## naf-1 (Nucleosome assembly protein), Neurospora crassa

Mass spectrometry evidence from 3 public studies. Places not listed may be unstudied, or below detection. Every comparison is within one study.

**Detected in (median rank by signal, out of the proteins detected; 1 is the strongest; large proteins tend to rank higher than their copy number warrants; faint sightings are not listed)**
- cultured cells | #180 of 3200 (2 studies, 64 to 290)
- mycelium | #190 of 3600 (1 study)
- conidia | #280 of 3600 (1 study)